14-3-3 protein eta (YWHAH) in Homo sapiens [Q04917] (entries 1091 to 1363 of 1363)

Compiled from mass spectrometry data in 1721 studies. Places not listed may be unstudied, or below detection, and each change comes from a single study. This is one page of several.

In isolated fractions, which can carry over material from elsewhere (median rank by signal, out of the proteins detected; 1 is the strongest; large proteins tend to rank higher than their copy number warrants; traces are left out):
* LS1034 cells, culture medium | rank 730 of 5700 (1 study)
* MEG-01 cells, secretome | rank 470 of 2300 (1 study)
* brain microvessels, microvessels | rank 390 of 1600 (1 study)
* H2228 cells, culture medium | rank 360 of 1300 (1 study)
* dental pulp stem cells, culture medium | rank 470 of 2300 (1 study)
* engineered vascular tissue, ECM-enriched extract (guanidine) | rank 870 of 7800 (1 study)
* iPSC-derived cortical neurons, insoluble fraction | rank 560 of 3200 (1 study)
* spinal cord, synaptoneurosomes | rank 730 of 5500 (1 study)
* IMR-90 cells, insoluble fraction | rank 840 of 7300 (1 study)
* saliva, extracellular vesicles | rank 340 of 1100 (1 study)
* K562 cells, lysosomes | rank 610 of 3700 (1 study)
* MCF7 cells, extracellular vesicles | rank 510 of 2600 (1 study)
* HEK293 cells, nucleoplasm | rank 620 of 3700 (2 studies, 400 to 840)
* NGP cells, plasma membrane | rank 760 of 5500 (1 study)
* K562 cells, NP-40-soluble fraction | rank 760 of 5400 (1 study)
* primary NK cells, extracellular vesicles | rank 430 of 1700 (1 study)
* HEK293T cells, extracellular vesicles | rank 500 of 2300 (4 studies, 390 to 570)
* seminal plasma, extracellular vesicles | rank 500 of 2200 (1 study)
* HCT116 cells, cytoplasm | rank 600 of 3200 (1 study)
* HEK293T cells, culture medium | rank 420 of 1600 (1 study)
* Caco-2 cells, extracellular vesicles | rank 440 of 1700 (1 study)
* HEK293F cells, cytosol | rank 580 of 2900 (1 study)
* PANC-1 cells, extracellular vesicles | rank 550 of 2500 (1 study)
* 3D bone model, culture medium | rank 520 of 2300 (1 study)
* stem cells from human exfoliated deciduous teeth, culture medium | rank 510 of 2100 (1 study)
* IMR-5 cells, plasma membrane | rank 740 of 4500 (1 study)
* metastatic melanoma tissue, extracellular vesicles | rank 890 of 6000 (1 study)
* DOK cells, migrasomes | rank 550 of 2300 (1 study)
* engineered vascular tissue, soluble extract | rank 1000 of 8100 (1 study)
* myotubes, culture medium | rank 580 of 2500 (1 study)
* C91/PL cells, virions (Homo sapiens with Human T-lymphotropic virus 1) | rank 530 of 2100 (1 study)
* breast adipose tissue, extracellular vesicles | rank 570 of 2300 (1 study)
* HEK293T cells, lysosomes | rank 620 of 2700 (1 study)
* HBEC34-KT cells, culture medium | rank 850 of 5000 (1 study)
* ARPE-19 cells, early endosomes | rank 610 of 2600 (1 study)
* PC-3 cells, extracellular vesicles | rank 580 of 2300 (2 studies, 280 to 890)
* bone marrow mesenchymal stromal cells, culture medium | rank 540 of 1900 (1 study)
* aorta, whole extract | rank 540 of 2000 (1 study)
* BLaER1 cells, chromatin | rank 860 of 4800 (1 study)
* brain white matter, myelin | rank 840 of 4600 (1 study)
* fetal cortex cerebroids, insoluble extracellular matrix fraction | rank 630 of 2500 (1 study)
* HD-MB03 cells, nucleus | rank 590 of 2200 (1 study)
* kidney organoids, cellular fraction | rank 820 of 4100 (1 study)
* appendix, lysosome-enriched fraction | rank 600 of 2100 (1 study)
* breast fibroblasts, extracellular vesicles | rank 560 of 1900 (1 study)
* HEK293T cells, mitochondria | rank 680 of 2800 (1 study)
* pancreatic cancer cell lines, nucleus | rank 700 of 2800 (1 study)
* HCT116 cells, nucleus | rank 790 of 3500 (1 study)
* MIA PaCa-2 cells, membranes | rank 640 of 2300 (1 study)
* colorectal cancer organoids, culture medium | rank 830 of 3700 (1 study)
* SK-N-BE(2)-C cells, plasma membrane | rank 970 of 4900 (1 study)
* A549 cells, early endosomes (Homo sapiens with Influenza A virus) | rank 1200 of 7400 (1 study)
* kidney organoids, extracellular matrix | rank 840 of 3500 (1 study)
* pancreatic cancer cell lines, cell surface | rank 850 of 3600 (1 study)
* MM.1S cells, cell surface | rank 790 of 2900 (1 study)
* U2OS cells, microtubule-enriched residue | rank 790 of 2800 (1 study)
* A549 cells, late endosomes (Homo sapiens with Influenza A virus) | rank 1300 of 7200 (1 study)
* vascular smooth muscle cells, extracellular vesicles | rank 950 of 3900 (1 study)
* H1299 cells, nuclear inclusions | rank 880 of 3300 (1 study)
* HEK293F cells, nucleus | rank 1100 of 5100 (1 study)
* virions (Zaire ebolavirus with Homo sapiens) | rank 920 of 3300 (1 study)
* SH-SY5Y cells, mitochondria | rank 860 of 3000 (1 study)
* foreskin fibroblasts, nucleus | rank 1100 of 4500 (1 study)
* SU-DHL-5 cells, chromatin | rank 1000 of 3400 (1 study)
* HEK293 cells, Sarkosyl-soluble fraction | rank 1000 of 3300 (1 study)
* 16HBE14o- cells, microvesicles | rank 1100 of 3800 (1 study)
* 16HBE14o- cells, microvesicles (Homo sapiens with Mycobacteroides abscessus) | rank 1300 of 4500 (1 study)
* iPSC-derived cardiac fibroblast matrix, decellularized extracellular matrix | rank 1400 of 5700 (1 study)
* glioblastoma cells, mitochondria-associated membranes | rank 2000 of 7500 (1 study)
* angular gyrus, sarkosyl-insoluble fraction | rank 2200 of 7500 (1 study)

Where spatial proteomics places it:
* cytosol | U2OS cells, HFFF2 cells, SGBS adipocytes, SGBS preadipocytes, THP-1 cells, iNeurons, HaCaT cells, iPSC-CMs, CFBE41o- cells, A549 cells
* cytoplasm | MRC-5 cells, fibroblasts, HCT116 cells

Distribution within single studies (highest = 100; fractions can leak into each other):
* HCC1143 cells 100, BT-20 cells 65, SUM149PT cells 60, HCC38 cells 59, down to T47D cells 43
* cortical neurons 100, induced pluripotent stem cells 54, neural progenitor cells 37
* Kupffer cells 100, liver sinusoidal endothelial cells 79, hepatic stellate cells 52, hepatocytes 18
* induced pluripotent stem cells 100, HT-29 cells 62, RKO cells 49
* Caki-2 cells 100, A-498 cells 63, ACHN cells 53, Caki-1 cells 42, down to ECRF24 cells 26
* SKM-1 cells 100, OCI-AML2 cells 88, MM1 cells 85, MV4-11 cells 80, down to KG-1a cells 30
* SK-MEL-1 cells 100, G-361 cells 90, SK-MEL-3 cells 76, RPMI-7951 cells 66, down to SH-4 cells 29
* COR-L24 cells 100, TT cells 39, SU.86.86 cells 30, KYSE-270 cells 15
* embryonic stem cells 100, foreskin fibroblasts 71, 2102Ep cells 43
* spinal cord 100, subplate 95, cerebellar white matter 75, cerebellar cortex 65, down to lateral ganglionic eminence 35
* HFE cells 100, NUGC cells 50, MKN cells 48
* fractions of trophectoderm stem cells: extracellular vesicles 100, whole 50, nanovesicles 8
* Hep3B cells 100, SNU-387 cells 95, HLF cells 76, HuH-6 cells 66, down to HepG2 cells 28
* NCI-H1975 cells 100, LPS141 cells 60, MCF7 cells 58, NCI-H2030 cells 57, down to SK-MEL-2 cells 22
* SW1990 cells 100, AsPC-1 cells 94, HPAC cells 90, PANC-1 cells 60, down to Panc 10.05 cells 40
* Hep3B cells 100, SNU-387 cells 94, HLF cells 76, PH5CH-LTm cells 71, down to HepG2 cells 28
* NCI-H1975 cells culture medium 100, NCI-H23 cells culture medium 41, NCI-H1437 cells culture medium 30
* pancreatic stellate cells 100, PANC-1 and stellate cell co-culture 54, PANC-1 cells 47
* JHOC-5 cells 100, CaOV3 cells 81, IGROV1 cells 70, SK-OV-3 cells 69, down to OVSAHO cells 22
* reticulocytes 100, bone marrow reticulocytes 81, red blood cells 27
* fractions of neural stem cells: cytosol 100, whole 89, nucleus 41
* fractions of DiFi cells: extracellular vesicles 100, heavy extracellular vesicles 13
* fractions of HEK293T cells: whole 100, microsomes 83, SEC61b-positive ER membrane vesicles 41
* fractions of aorta: anion exchange early peak 100, anion exchange late peak 71, whole extract 42
* fractions of aorta: anion exchange late peak 100, whole extract 65, heparin cation exchange peak 39

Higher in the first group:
* EBV infection (4 days) vs uninfected — primary B cells isolated from human peripheral blood and cultured — 1.5× (n=3)
* EBV infection (7 days) vs uninfected — primary B cells isolated from human peripheral blood and cultured — 1.5× (n=3)
* EBV infection (14 days) vs uninfected — primary B cells isolated from human peripheral blood and cultured — 1.5× (n=3)
* EBV infection (28 days) vs uninfected — primary B cells isolated from human peripheral blood and cultured — 1.4× (n=3)
* activated platelet-rich plasma vs platelet-poor plasma — blood plasma fractions of elderly patients after depletion of abundant proteins — 14× (n=32)
* COVID-19 patients vs healthy controls — high-abundance-protein-depleted serum from adult humans — 1.6× (n=7)
* triple-negative breast tumor vs matched adjacent non-tumor tissue — surgically resected breast tissue from patients with triple-negative breast cancer — 1.8× (n=9)
* SARS-CoV-2 infection (24 h) vs mock — human Calu-3 cells — 2× (n=3)
* day 43 vs day 0 of differentiation — human cerebral organoids derived from stem cells — 1.4× (n=4)
* day 70 vs day 0 of differentiation — human cerebral organoids derived from stem cells — 1.8× (n=4)
* day 120 vs day 0 of differentiation — human cerebral organoids derived from stem cells — 1.8× (n=4)
* subarachnoid hemorrhage vs control — cerebrospinal fluid from human patients — 1.5× (n=4)
* neurons vs neural progenitor cells — cortical neurons differentiated from human induced pluripotent stem cells vs neural progenitor cells differentiated from human induced pluripotent stem cells — 2.6× (n=6)
* cortical organoids (IDMA medium) vs undifferentiated iPSCs — 10-week cortical organoids differentiated from human induced pluripotent stem cells vs human induced pluripotent stem cells (UCLiOO017-A-1 line) — 2.9× (n=3)
* 14 days of differentiation (PBS) vs undifferentiated — human neural stem cells differentiated in culture for 14 days vs human neural stem cells in culture — 1.6× (n=3)
* Barrett's esophagus vs normal esophagus — esophageal biopsies from humans — 2.4× (n=5)
* eosinophilic esophagitis vs healthy control — esophageal epithelial biopsies from adults — 1.7× (n=10)
* MG132 vs DMSO in cysteine-free medium — human HEK293T cells — 1.9× (n=4)
* LYSET knockout vs wild type — lysosomes purified from human HEK293T cells — 2.2× (n=3)
* day 11 vs day 7 of culture — human hematopoietic stem cells cultured ex vivo — 1.7× (n=4)
* day 7 vs day 0 of differentiation — human imBMEP-A immortalized bone marrow erythroid progenitor cells — 2.2× (n=8)
* day 21 vs day 15 of differentiation — human iPSC-derived NGN2-induced glial-free excitatory neurons (igNeurons) differentiated from iPSCs — 1.6× (n=3)
* day 40 neurons vs undifferentiated iPSCs — human iPSC-derived NGN2-induced glial-free excitatory neurons (igNeurons) differentiated from iPSCs — 2.7× (n=3)
* day 21 of neuronal differentiation vs undifferentiated iPSCs — human KOLF2.1J iPSCs differentiated into neurons in culture — 1.8× (n=5)
* day 28 of neuronal differentiation vs undifferentiated iPSCs — human KOLF2.1J iPSCs differentiated into neurons in culture — 2.2× (n=5)
* basal-out suspension culture vs Matrigel culture, both in differentiation medium for 6 days — human jejunal enteroids derived from adult stem cells — 1.7× (n=4)
* apical-out suspension culture vs Matrigel culture, both in differentiation medium for 6 days — human jejunal enteroids derived from adult stem cells — 1.7× (n=4)
* chromophobe renal cell carcinoma tumour vs adjacent healthy kidney tissue — adjacent non-tumour kidney tissue from patients with chromophobe renal cell carcinoma — 2.7× (n=10)
* severe alcohol-related hepatitis vs healthy liver — RIPA-soluble protein fraction of human liver tissue — 1.9× (n=11)
* alcohol-related cirrhosis vs healthy liver — RIPA-soluble protein fraction of human liver tissue — 1.7× (n=11)
* day 15 of differentiation vs day 0, wild type — human LUHMES cells differentiated towards neurons in culture — 2.5× (n=3)
* NEDD4 siRNA knockdown vs control siRNA — human MDA-MB-231 breast cancer cells — 1.7× (n=3)
* COX4I1 sgRNA vs control sgRNA — mitochondria isolated from human MOLM-13 Cas9-expressing leukemia cells — 1.3× (n=3)
* 3D neurosphere culture vs 2D monolayer culture — iPSC-derived neural stem cells from human donors — 1.5× (n=5)
* pancreatic ductal adenocarcinoma vs normal — formalin-fixed paraffin-embedded pancreas tissue from people — 2.1× (n=9)
* 5 uM brequinar (7 days) vs DMSO — human PaTu-8902 pancreatic cancer cells — 1.3× (n=3)
* PC3 prostate cancer cells vs benign RWPE-1 cells, both in MEM — human PC3 prostate cancer cells vs human RWPE-1 benign prostate epithelial cells — 1.6× (n=3)
* signet ring carcinoma cells vs non-cancerous epithelial cells — laser-microdissected cells from formalin-fixed prostate tissue of a patient with signet ring cell carcinoma — 1.5× (n=3)
* 48 h after enzymatic dissociation vs undissociated monolayer — human induced pluripotent stem cell-derived retinal pigment epithelium monolayers — 1.5× (n=3)
* squamous cell carcinoma vs basal cell carcinoma — tumour interstitial fluid from human skin tumour biopsies — 1.5× (n=7)
* H2O2 (20 min) vs untreated — chromatin fraction of human U2OS cells — 1.6× (n=4)
* H2O2 (60 min) vs untreated — chromatin fraction of human U2OS cells — 1.7× (n=4)

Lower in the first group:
* 6 Gy irradiation (48 h) vs untreated, in PBRM1 knockout cells — human 1BR3-hTERT immortalized fibroblasts — 1.3× (n=2)
* about 31-33 weeks vs about 20 weeks of gestation — albumin-depleted amniotic fluid from pregnant women — 1.5× (n=7)
* about 31-33 weeks vs about 26 weeks of gestation — albumin-depleted amniotic fluid from pregnant women — 1.4× (n=7)
* Alzheimer's disease vs age-matched controls — angular gyrus of human brain, sarkosyl-insoluble fraction — 1.8× (n=44)
* HIV-1 and SARS-CoV-2 co-infection vs mock — primary human brain astrocytes cultured from healthy cortical tissue — 1.4× (n=3)
* adipogenic differentiation (14 days) vs undifferentiated — human bone marrow-derived mesenchymal stromal cells expanded in culture — 3.6× (n=5)
* doxycycline-induced EWSR1-FLI1 knockdown vs untreated — human CHLA-10 Ewing sarcoma cells with doxycycline-inducible EWSR1-FLI1 shRNA — 1.6× (n=3)
* Plasmax vs EMEM culture medium — human CRL-1620 brain cancer cells — 1.6× (n=3)
* conversion into adipocyte-like cells vs non-converted fibroblasts — normal human dermal fibroblasts cultured in vitro — 1.9× (n=6)
* 30 days of differentiation vs undifferentiated stem cells — human neocortex-derived neuroepithelial stem cell cultures — 1.9× (n=3)
* 60 days of differentiation vs undifferentiated stem cells — human neocortex-derived neuroepithelial stem cell cultures — 2.5× (n=3)
* 90 days of differentiation vs undifferentiated stem cells — human neocortex-derived neuroepithelial stem cell cultures — 2.4× (n=3)
* 120 days of differentiation vs undifferentiated stem cells — human neocortex-derived neuroepithelial stem cell cultures — 1.9× (n=2)
* rosiglitazone vs solvent control — adipocytes differentiated in culture from stromal vascular fraction cells of human subcutaneous adipose tissue — 1.8× (n=7)
* doxycycline-induced EWSR1-FLI1 knockdown vs untreated — human EW-22 Ewing sarcoma cells with doxycycline-inducible EWSR1-FLI1 shRNA — 1.6× (n=3)
* doxycycline-induced EWSR1-FLI1 knockdown vs untreated — human EW-7 Ewing sarcoma cells with doxycycline-inducible EWSR1-FLI1 shRNA — 1.7× (n=3)
* invasive carcinoma vs FOXJ1-negative epithelium — laser-microdissected epithelial cells from human fallopian tube lesions and high-grade serous carcinoma — 2× (n=6)
* Alzheimer's disease (Braak 4-6) vs non-demented controls (Braak 0-3) — frontal cortex tissue homogenates from human donors — 1.9× (n=30)
* cerebral amyloid angiopathy vs non-demented controls (Braak 0-3) — frontal cortex tissue homogenates from human donors — 1.8× (n=5)
* day 12 of HC3X differentiation vs day 0 undifferentiated — human induced pluripotent stem cells undergoing hepatogenic differentiation — 2× (n=4)
* day 20 of HC3X differentiation vs day 0 undifferentiated — human induced pluripotent stem cells undergoing hepatogenic differentiation — 2× (n=4)
* HCMV infection (72 h) vs mock, in wild-type cells — human HFF-1 foreskin fibroblasts — 1.5× (n=4)
* MG132 (from 2 h after infection) vs no MG132, in vaccinia virus infection at 12 h — human HFFF-TERT fibroblasts — 1.3× (n=3)
* vaccinia virus infection (18 h) vs mock — human HFFF-TERT fibroblasts, cell-surface glycoprotein enrichment — 1.5× (n=2)
* day 4 vs day 0 of neuronal differentiation — H9 human embryonic stem cells differentiating into induced neurons by NGN2 induction — 1.4× (n=2)
* day 6 vs day 0 of neuronal differentiation — H9 human embryonic stem cells differentiating into induced neurons by NGN2 induction — 1.4× (n=2)
* aneurysm tissue without thrombus vs control aorta — infrarenal abdominal aorta tissue from human adults — 1.8× (n=5)
* day 7 of differentiation vs day 0 iPSCs — human Ff-I01 iPSCs differentiated into hepatocyte-like cells in 2D culture — 2.1× (n=3)
* day 9 of differentiation vs day 0 iPSCs — human Ff-I01 iPSCs differentiated into hepatocyte-like cells in 2D culture — 1.9× (n=3)
* day 11 of differentiation vs day 0 iPSCs — human Ff-I01 iPSCs differentiated into hepatocyte-like cells in 2D culture — 2.1× (n=3)
* day 13 of differentiation vs day 0 iPSCs — human Ff-I01 iPSCs differentiated into hepatocyte-like cells in 2D culture — 2.1× (n=3); this study has 2 more such comparisons
* chronic BRAF-inhibitor resistant vs parental, both DMSO-treated — human K029A melanoma cells — 1.8× (n=3)
* differentiation day 2 (48 h) vs proliferating myoblasts (day -1) — immortalized human KM155C25 skeletal muscle satellite cells — 1.4× (n=3)
* differentiation day 3 (72 h) vs proliferating myoblasts (day -1) — immortalized human KM155C25 skeletal muscle satellite cells — 1.5× (n=3)
* differentiation day 4 (96 h) vs proliferating myoblasts (day -1) — immortalized human KM155C25 skeletal muscle satellite cells — 1.5× (n=3)
* hepatocellular carcinoma vs intrahepatic cholangiocarcinoma on normal liver — fresh-frozen tumour tissue from patients with liver or bile duct cancers — 1.9× (n=6)
* M1 macrophages vs monocytes — monocyte-derived myeloid cells from healthy human blood donors vs monocytes from healthy human blood donors — 2.2× (n=3)
* M2 macrophages vs monocytes — monocyte-derived myeloid cells from healthy human blood donors vs monocytes from healthy human blood donors — 1.9× (n=3)
* CAF-induced MDSC vs immature dendritic cells — monocyte-derived myeloid cells from healthy human blood donors — 1.8× (n=3)
* day 10 vs day 1 of differentiation, without IGF1 — primary human myotubes differentiated in culture from skeletal muscle myoblasts in serum-free medium — 1.5× (n=4)
* day 10 vs day 1 of differentiation, with IGF1 — primary human myotubes differentiated in culture from skeletal muscle myoblasts in serum-free medium — 1.5× (n=4)
* day 59 duct-like organoids vs day 13 pancreatic progenitors — pancreatic cells differentiated in vitro from human embryonic stem cell line HUES8 — 1.3× (n=3)
* erythrocytes vs circulating reticulocytes — human erythrocytes isolated from peripheral blood vs human circulating reticulocytes isolated from peripheral blood — 3.1× (n=4)
* day 8 vs day 0 of neuronal induction, 2D culture — human ReNcell neural stem cells differentiated into neurons — 1.3× (n=2)
* day 18 vs day 0 of neuronal induction, 2D culture — human ReNcell neural stem cells differentiated into neurons — 1.3× (n=2)
* day 8 vs day 0 of neuronal induction, 3D culture — human ReNcell neural stem cells differentiated into neurons — 1.3× (n=2)
* day 18 vs day 0 of neuronal induction, 3D culture — human ReNcell neural stem cells differentiated into neurons — 1.7× (n=2)
* synovial sarcoma vs undifferentiated pleomorphic sarcoma — formalin-fixed paraffin-embedded soft tissue sarcoma tumours from patients — 1.6× (n=8)
* PMA (24 h) vs untreated — human wild-type THP-1 cells — 1.6× (n=4)
* PMA-differentiated M0 macrophages vs undifferentiated THP-1 monocytes — PMA-differentiated human THP-1 macrophages vs human THP-1 cells — 1.8× (n=3)
* TNF plus Smac mimetic plus IDN-6556 (3 h) vs untreated — culture supernatant of human U937 cells — 1.6× (n=4)
* TBXT-inhibiting DARPin D4 vs control DARPin E3_5, both with non-targeting sgRNA — human UM-Chor1 chordoma cells expressing Cas9 — 1.6× (n=3)

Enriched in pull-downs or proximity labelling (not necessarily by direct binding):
* V5-ATXN1 pull-down vs V5-EGFP pull-down, both after IFNα — anti-V5 pull-downs from human A549 cells expressing doxycycline-induced V5-tagged proteins — quantified only in ATXN1 IFN (n=2)
* TMEM98-BirA* pull-down vs BirA* alone — streptavidin pull-downs of biotinylated proteins from human ARPE-19 cells stably expressing BirA* fusions — 2.2× (n=3)
* APEX-KCNK3 pull-down vs YFP or empty-vector control — streptavidin pull-downs of biotinylated proteins from human cells expressing APEX constructs — quantified only in APEX-KCNK3 (n=3)
* RAF1-TurboID vs GFP-TurboID, both in full medium — streptavidin pull-downs of biotinylated proteins from human cells with doxycycline-inducible TurboID fusions — 7.5× (n=3)
* RAF1-TurboID vs GFP-TurboID, both serum starved for 20 h — streptavidin pull-downs of biotinylated proteins from human cells with doxycycline-inducible TurboID fusions — 7.2× (n=3)
* RAF1-TurboID vs GFP-TurboID, both amino acid starved for 30 min — streptavidin pull-downs of biotinylated proteins from human cells with doxycycline-inducible TurboID fusions — 7.7× (n=3)
* APEX2-ILK induced vs not induced — streptavidin pull-downs of BN2-labeled proteins from human cells with doxycycline-inducible APEX2-ILK — 2.3× (n=3)
* FLAG-BAD pull-down vs empty vector pull-down — anti-FLAG pull-downs from human HCT116 colon cancer cells — 7.8× (n=6)
* CBL-70Z pull-down vs empty vector — Myc-trap pull-downs from human HEK293 cells overexpressing Myc-tagged protein — quantified only in CBL-70Z (n=3)
* PP1alpha pull-down vs GFP alone — Strep-Tactin pull-downs from human HEK293 Flp-In T-REx cells stably expressing Strep-HA tagged bait proteins — 3× (n=3)
* wild-type iRhom2-3xHA pull-down vs GFP control — anti-HA immunoprecipitates from human HEK293 cells stably expressing GFP or HA-tagged mouse iRhom2 — 27× (n=3)
* YAP1 pull-down vs GFP alone pull-down — Strep-Tactin pull-downs of SH-tagged bait proteins from tetracycline-induced human T-REx HEK293 Flp-In cells — quantified only in YAP1 untreated (n=3)
* alkyne probe ABP816 pull-down vs DMSO — streptavidin pull-downs of probe-labelled HEK293 cell lysate — quantified only in Probe ABP816 (n=3)
* alkyne probe ABP865 pull-down vs DMSO — streptavidin pull-downs of probe-labelled HEK293 cell lysate — quantified only in Probe ABP865 (n=3)
* EGFP-MAST1 truncation mast27 pull-down vs EGFP alone — GFP-Trap pull-downs from human HEK293 cells overexpressing EGFP-tagged constructs — 18× (n=3)
* YAP1 antibody IP in parental cells vs YAP1 antibody IP in YAP1 knockout cells — endogenous immunopurifications from human HEK293A cells — 38× (n=3)
* StrepII-GIGYF2 pull-down vs mock transfection beads — StrepII pull-downs from human HEK293T cells — 2.2× (n=3)
* StrepII-GIGYF2 pull-down with RNase A vs mock transfection beads — StrepII pull-downs from human HEK293T cells — 7.7× (n=3)
* StrepII-GIGYF2 pull-down from spliceostatin A-treated cells vs mock transfection beads — StrepII pull-downs from human HEK293T cells — 16× (n=3)
* miniTurbo-CSNK1G1 (30 min biotin) vs miniTurbo-V5 alone (60 min biotin) — streptavidin pull-downs from human HEK293T cells — 4.6× (n=3)
* miniTurbo-CSNK1G3 (30 min biotin) vs miniTurbo-V5 alone (60 min biotin) — streptavidin pull-downs from human HEK293T cells — 3.8× (n=3)
* ARL6IP1-FAM134B heterodimer (V1-ARL6IP1/V2-FAM134B) pull-down vs Venus control — GFP-Trap pull-downs from human HEK293T cells transiently expressing split-Venus constructs — 2.1× (n=3)
* MCP-BEL1-VP16x2 pull-down vs unfused MCP pull-down — anti-FLAG pull-downs from human HEK293T cells expressing dCas9 and a CXCR4-targeting gRNA — 2.1× (n=4)
* MCP-VIRF2-ICP4-11-MLLx3 pull-down vs unfused MCP pull-down — anti-FLAG pull-downs from human HEK293T cells expressing dCas9 and a CXCR4-targeting gRNA — 2.4× (n=4)
* FLAG-BAD pull-down vs empty vector pull-down — anti-FLAG pull-downs from human HKE3 colon cancer cells — 17× (n=6)
* FLAG-PRKD1 pull-down vs empty vector pull-down — anti-FLAG pull-downs from human HKE3 colorectal cancer cells — 3.2× (n=6)
* HA-PEAK3 pull-down vs empty vector pull-down, no EGF — anti-HA pull-downs from human MCF-10A cells — 52× (n=3)
* HA-PEAK3 pull-down vs empty vector pull-down, both with EGF for 5 min — anti-HA pull-downs from human MCF-10A cells — 83× (n=3)
* GFP-PRICKLE1 pull-down vs GFP alone — anti-GFP pull-downs from human MDA-MB-231 breast cancer cells stably expressing GFP or GFP-PRICKLE1 — quantified only in GFP-PRICKLE1 (n=2)
* TLR7 probe vs IgG control — streptavidin pull-downs of cell-surface proximity-labelled human MEL562 melanoma cells — 5.9× (n=3)
* surface-biotinylated capture vs control capture, hypoxia — streptavidin pull-downs from patient-derived glioblastoma culture U3017MG — quantified only in Surface hypoxia (n=3)
* endocytosed biotinylated capture vs control capture, hypoxia — streptavidin pull-downs from patient-derived glioblastoma culture U3017MG — quantified only in Endocytosed hypoxia (n=3)
* HA-NPHP4 wild-type pull-down vs HA-GFP alone — anti-HA pull-downs from human SK-N-BE2 neuroblastoma cells expressing HA-tagged proteins — quantified only in NPHP4 WT (n=4)

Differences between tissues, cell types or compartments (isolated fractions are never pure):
* embryonal carcinoma cells vs foreskin fibroblasts — Homo sapiens — 1.5× lower (n=3)
* anion exchange early peak vs protein extract — guanidine-HCl extracts of thoracic aortic aneurysm tissue from patients — 2.2× higher (n=3)
* density fraction 4 (endo-lysosomal-enriched EVs) vs fraction 1 (plasma membrane-enriched EVs) — extracellular vesicles isolated by density gradient from postmortem brain tissue of individuals with Alzheimer's disease — 2× higher (n=8)
* density fraction 8 vs fraction 1 — extracellular vesicles isolated by density gradient from postmortem brain tissue of individuals with Alzheimer's disease — 2.3× higher (n=5)
* immune-enriched vs tumor-enriched cellular neighborhood — archival FFPE triple-negative breast cancer tissue, laser-microdissected cellular neighborhoods — 1.7× higher (n=4)
* P1 subpopulation vs unfractionated bulk sEVs — Homo sapiens cardiac progenitor cells extracellular vesicles — 2.3× higher (n=4)
* P1 vs P2 subpopulation — small extracellular vesicles from human cardiac progenitor cell cultures, SEC-separated — 3.8× higher (n=4)
* P3 vs P2 subpopulation — small extracellular vesicles from human cardiac progenitor cell cultures, SEC-separated — 2× higher (n=4)
* MAIT cells vs non-MAIT CD3+ T cells — FACS-sorted T cell populations from peripheral blood of healthy adult volunteers — 2.7× higher (n=3)
* MAIT cells vs non-MAIT CD8+ T cells — FACS-sorted T cell populations from peripheral blood of healthy adult volunteers — 1.9× higher (n=3)
* nucleus vs cytosol, resting cells — Homo sapiens CD4+ T cells — 4.5× lower (n=3)
* membrane/organelle fraction vs cytosol, resting cells — Homo sapiens CD4+ T cells — 2.9× lower (n=3)
* nucleus vs cytoplasm in mock-infected cells — Homo sapiens cultured cells — 1.7× lower (n=4)
* heavy EVs vs small EVs — conditioned medium of human DiFi colorectal cancer cells grown in a 3D hollow-fiber bioreactor — 4.2× lower (n=4)
* non-vesicular fraction vs small EVs — conditioned medium of human DiFi colorectal cancer cells grown in a 3D hollow-fiber bioreactor — quantified only in Small EVs (n=4)
* epithelium overlying fibroblastic foci vs IPF alveoli — laser-capture microdissected formalin-fixed lung tissue from humans — 1.5× lower (n=11)
* nuclear vs cytoplasmic fraction, mock-infected — Homo sapiens foreskin fibroblasts — 3.1× lower (n=3)
* nuclear fraction vs cytoplasmic fraction — Homo sapiens HEK293F cells — 2.8× lower (n=4)
* microsomes vs cell lysate — human HEK293T cells expressing cleavable epitope-tagged REEP5 — 1.5× lower (n=3)
* hepatic stellate cells vs hepatocytes — Homo sapiens — 2.6× higher (n=3)
* HepG2 cells vs PH5CH hepatocytes — Homo sapiens — 1.9× lower (n=3)
* HT-29 cells vs iPSCs — Homo sapiens — 1.6× lower (n=3)
* hiPS cells vs HEK293 cells, both carrying inducible KRAB-dCas9 — Homo sapiens — 1.9× higher (n=3)
* KURAMOCHI vs OVSAHO cells — Homo sapiens — 1.9× higher (n=6)
* KURAMOCHI vs CAOV3 cells — Homo sapiens — 1.9× lower (n=6)
* liver sinusoidal endothelial cells vs hepatocytes — Homo sapiens — 3.8× higher (n=3)
* monocytes vs CD8+ T cells — Homo sapiens — 4.6× higher (n=4)
* extracellular vesicle fraction vs soluble factor fraction — serum-free conditioned medium of human MRC5 lung fibroblasts — 3.4× lower (n=5)
* nucleus vs whole cell input — human neural stem cells — 2× lower (n=4)
* nucleus vs cytosol — human neural stem cells — 2.5× lower (n=4)
* hSYN1::dTomato+ neurons vs SOX2::EGFP+ progenitors at day 40 — Homo sapiens — 2.1× higher (n=3)
* hSYN1::dTomato+ neurons vs SOX2::EGFP+ progenitors at day 60 — Homo sapiens — 1.9× higher (n=3)
* hSYN1::dTomato+ neurons vs SOX2::EGFP+ progenitors at day 90 — Homo sapiens — 1.4× higher (n=3)
* hSYN1::dTomato+ neurons vs SOX2::EGFP+ progenitors at day 120 — Homo sapiens — 1.5× higher (n=3)
* large EVs vs small EVs, both from non-demented controls — Homo sapiens prefrontal cortex — 2.8× higher (n=3, technical repeats)
* regulatory T cells vs conventional CD4+ T cells — Homo sapiens — 2.3× higher (n=3)
* RKO cells vs iPSCs — Homo sapiens — 2× lower (n=3)
* SCC-25 cells vs HSC-6 cells — Homo sapiens — 1.9× higher (n=3)
* spinal cord vs cerebral cortex — formalin-fixed paraffin-embedded mid-gestation human fetal brain tissue (14-16 gestational weeks) — 2.1× higher (n=6)
* small extracellular vesicles vs cell lysate — human SW480 colorectal cancer cells — 2.3× higher (n=3)
* large extracellular vesicles vs cell lysate — human SW480 colorectal cancer cells — 2.6× higher (n=3)
* small extracellular vesicles vs cell lysate — human SW620 colorectal cancer cells — 2.7× higher (n=3)
* large extracellular vesicles vs cell lysate — human SW620 colorectal cancer cells — 2.7× higher (n=3)
* fibroblast-like synoviocytes vs mesenchymal stromal cells — Homo sapiens — 1.6× lower (n=5)
* extruded nanovesicles vs whole cell lysate — Homo sapiens trophectoderm stem cells — 6× lower (n=5)
* extracellular vesicles vs whole cell lysate — Homo sapiens trophectoderm stem cells — 2.1× higher (n=6)

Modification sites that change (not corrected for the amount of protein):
* K110 ubiquitylation (GlyGly on lysine) (Q04917): atrial fibrillation vs sinus rhythm — left atrial appendage tissue of patients undergoing cardiac valve surgery — 1.7× higher (n=3)
* K142 acetylation (Q04917): HDAC3 knockout with catalytically inactive HDAC3 vs wild type — human HAP1 cells — 1.3× lower (n=3)
* K77 acetylation (Q04917): HDAC3 knockout with catalytically inactive HDAC3 vs wild type — human HAP1 cells — 1.3× lower (n=3)